Title: Mef2a Myocyte-specific enhancer factor 2A, Mus musculus [Q60929]

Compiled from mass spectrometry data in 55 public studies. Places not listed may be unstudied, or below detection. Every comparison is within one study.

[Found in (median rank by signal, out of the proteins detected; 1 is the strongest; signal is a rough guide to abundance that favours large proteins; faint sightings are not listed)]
- microglia [rank 1500 of 6700 (6 studies, 1100 to 3700)]
- activated B cells [rank 2500 of 7800 (2 studies, 1800 to 3200)]
- spinal cord macrophages [rank 2900 of 8400 (1 study)]
- cultured microglia [rank 2700 of 7000 (1 study)]
- cortical GFP-negative cells [rank 1900 of 3200 (1 study)]
- BMA3.1A7 cells [rank 2500 of 5500 (1 study)]
- retina [rank 3400 of 7700 (1 study)]
- thymus [rank 2400 of 3500 (1 study)]
- spleen [rank 4000 of 8600 (2 studies, 3400 to 4600)]
- BV-2 cells [rank 3700 of 7100 (2 studies, 2600 to 4900)]
- bone marrow-derived macrophages [rank 3500 of 6300 (4 studies, 3100 to 3900)]
- CD8 T cells [rank 4100 of 7700 (3 studies, 3900 to 5400)]
- IMG microglial cells [rank 4100 of 7700 (2 studies, 3900 to 4300)]
- cardiac outflow tract [rank 3800 of 6200 (1 study)]
- peritoneal macrophages [rank 4000 of 6800 (1 study)]
- RAW264.7 cells [rank 3800 of 6200 (1 study)]
- primary neurons [rank 4800 of 9200 (1 study)]
- blood myeloid cells [rank 4000 of 6000 (1 study)]
- cortex [rank 4300 of 6700 (1 study)]
- forebrain [rank 4700 of 7600 (1 study)]
- T cells [rank 4900 of 7400 (1 study)]
- striatum [rank 5400 of 8800 (1 study)]
- embryonic fibroblasts [rank 5300 of 8000 (2 studies, 4400 to 6200)]
- thoracic aorta [rank 5400 of 7900 (1 study)]
- kidney glomerulus [rank 5800 of 8800 (1 study)]
- brain [rank 7300 of 11000 (1 study)]

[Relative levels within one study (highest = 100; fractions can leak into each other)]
- microglia 100, cultured microglia 18, BV-2 cells 4
- fractions of neural stem cells: cytosol 100, whole 63, nucleus 22

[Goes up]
- activated vs naive, in primary B cells from mouse lymph nodes: 1.6× (n=3)
- anti-CD40 + IL-4 (40 h) vs naive, in B cells purified from lymph nodes of adult C57BL/6 mice: 1.9× (n=3)
- anti-IgM + anti-CD40 + IL-4 (40 h) vs naive, in B cells purified from lymph nodes of adult C57BL/6 mice: 1.6× (n=3)
- anti-IgM + IL-4 (40 h) vs naive, in B cells purified from lymph nodes of adult C57BL/6 mice: 1.5× (n=3)
- Elp3 knockout vs control, both with 50 nM rapamycin, in mouse EPP2 pancreatic cancer cells with doxycycline-induced Cas9: 1.8× (n=5)
- tirapazamine-resistant subline (kept in 5 µM tirapazamine) vs parental line, in mouse MH22a hepatoma cells: 1.5× (n=3)

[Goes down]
- TLR9 ligand added vs none, in wild-type B cells stimulated with anti-IgM and anti-CD40, in splenic CD23+ B cells from mice, purified and stimulated in vitro: 1.4× (n=4)
- TLR9 ligand added vs none, in Rock1 knockout B cells stimulated with anti-IgM and anti-CD40, in splenic CD23+ B cells from mice, purified and stimulated in vitro: 1.5× (n=4)
- anti-IgM + anti-CD40 (40 h) vs naive, in B cells purified from lymph nodes of adult C57BL/6 mice: 1.6× (n=3)
- Compound 27 Elovl1 inhibitor (7 days) vs vehicle, in membrane fraction of bone marrow cells from INR leukemic mice co-cultured with bone marrow endothelial cells: 1.7× (n=3)
- LPS (10 ng/ml, 24 h) vs untreated, in bone marrow-derived macrophages differentiated in vitro with M-CSF from C57BL/6J mice: 2.7× (n=4)
- CD3/CD28 activation for 48 h vs non-stimulated, empty vector, in primary CD4+ T cells from mice transduced with an empty vector: 1.5× (n=4)
- NMDA-induced chemical LTD vs untreated, in primary cortical neurons cultured from E16.5 C57BL/6 mouse embryos: 1.5× (n=4)
- CYLD-deficient vs wild-type, day 4 of reprogramming, in mouse embryonic fibroblasts and early iPSC colonies during reprogramming with Yamanaka factors: 2.1× (n=3)
- 200 nM halofuginone (5 h) vs untreated, in eIF2α A/A cells, in mouse embryonic fibroblasts with non-phosphorylatable eIF2α (S51A, A/A): 1.4× (n=2)
- LPS (24 h) vs untreated, in wild type cells, in immortalized adult-derived mouse microglial (IMG) cells: 1.5× (n=3)
- Slc6a6 (TauT) knockout vs wild type, in Lin-negative leukemia stem cells sorted from spleens of leukemic mice: 2.3× (n=5)
- poly(I:C) (10 µg/ml, 24 h) vs untrained, in macrophages differentiated in culture from mouse Hoxb8 progenitors with M-CSF: 2.8× (n=4)
- IL-4 and IL-33 vs untreated, in cultured primary mouse mast cells: 2× (n=4)

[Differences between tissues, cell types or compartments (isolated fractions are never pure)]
- nucleus vs whole cell input, in mouse neural stem cells: 2.9× lower (n=4)
- nucleus vs cytosol, in mouse neural stem cells: 4.8× lower (n=4)
- pDC vs cDC1, in Mus musculus: 2.8× higher (n=4)
- pDC vs cDC2, in Mus musculus: 1.8× higher (n=4)

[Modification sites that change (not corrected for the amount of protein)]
- S233 phosphorylation (Q60929): dexamethasone vs untreated, both insulin-stimulated, in mouse 3T3-L1 adipocytes differentiated in culture: 2.4× higher (n=4)
- S233 phosphorylation (Q60929): TNF vs untreated, both insulin-stimulated, in mouse 3T3-L1 adipocytes differentiated in culture: 1.9× lower (n=4)
- S233 phosphorylation (Q60929): dexamethasone vs untreated, both unstimulated, in mouse 3T3-L1 adipocytes differentiated in culture: 2.3× higher (n=4)
- S233 phosphorylation (Q60929): TNF vs untreated, both unstimulated, in mouse 3T3-L1 adipocytes differentiated in culture: 1.7× lower (n=4)
- S233 phosphorylation (Q60929): EPO vs untreated, wild-type JAK2, in mouse Ba/F3 pro-B cells expressing JAK2: 2.1× lower (n=4)
- S253 phosphorylation (Q60929): dexamethasone vs untreated, both insulin-stimulated, in mouse 3T3-L1 adipocytes differentiated in culture: 1.7× higher (n=4)
- S253 phosphorylation (Q60929): dexamethasone vs untreated, both unstimulated, in mouse 3T3-L1 adipocytes differentiated in culture: 1.9× higher (n=4)
- S406 phosphorylation (Q60929): ruxolitinib and EPO vs EPO alone, wild-type JAK2, in mouse Ba/F3 pro-B cells expressing JAK2: 1.7× lower (n=4)
- S470 phosphorylation (Q60929): insulin (100 nM, 10 min) vs no insulin, in control cells, in mouse 3T3-L1 adipocytes differentiated in culture: 2.3× higher (n=6)
- S470 phosphorylation (Q60929): dexamethasone vs untreated, both insulin-stimulated, in mouse 3T3-L1 adipocytes differentiated in culture: 3.3× higher (n=4)
- S470 phosphorylation (Q60929): dexamethasone vs untreated, both unstimulated, in mouse 3T3-L1 adipocytes differentiated in culture: 4.4× higher (n=4)
- S470 phosphorylation (Q60929): HBSS starvation (1 h) vs fed DMEM, in ULK1-re-expressing cells, in ULK1/ULK2 double knockout mouse embryonic fibroblasts: 1.5× lower (n=5)
- S470 and/or S487 phosphorylation (Q60929): pilocarpine-induced status epilepticus vs mock treatment, both 4 h after, diazepam given to both, in hippocampus of adult male C57BL/6N mice: 1.4× higher (n=4)
- S485 phosphorylation (Q60929): 32 °C vs 37 °C, both in 350 mOsm/l medium, in quiescent primary lung fibroblasts from mice, grown to confluence in culture: 1.4× higher (n=2)
- S98 phosphorylation (Q60929): 32 °C vs 37 °C, both in 350 mOsm/l medium, in quiescent primary lung fibroblasts from mice, grown to confluence in culture: 1.6× higher (n=2)
- S98 phosphorylation (Q60929): day 3 vs day 1 after plating, wild-type Erk1, in mouse NIH3T3 cell clones stably expressing human Erk1: 2.3× higher (n=3)
- T413 phosphorylation (Q60929): dexamethasone vs untreated, both unstimulated, in mouse 3T3-L1 adipocytes differentiated in culture: 2.1× higher (n=4)
- T480 phosphorylation (Q60929): insulin (100 nM, 10 min) vs no insulin, in control cells, in mouse 3T3-L1 adipocytes differentiated in culture: 2.9× higher (n=6)
- T480 phosphorylation (Q60929): chronic insulin vs untreated, both insulin-stimulated, in mouse 3T3-L1 adipocytes differentiated in culture: 3.2× lower (n=4)
- T480 phosphorylation (Q60929): dexamethasone vs untreated, both insulin-stimulated, in mouse 3T3-L1 adipocytes differentiated in culture: 2.7× higher (n=4)
- T480 phosphorylation (Q60929): TNF vs untreated, both insulin-stimulated, in mouse 3T3-L1 adipocytes differentiated in culture: 2.5× lower (n=4); this study has 2 more such comparisons
- T480 phosphorylation (Q60929): 32 °C vs 37 °C, both in 350 mOsm/l medium, in quiescent primary lung fibroblasts from mice, grown to confluence in culture: 1.4× higher (n=2)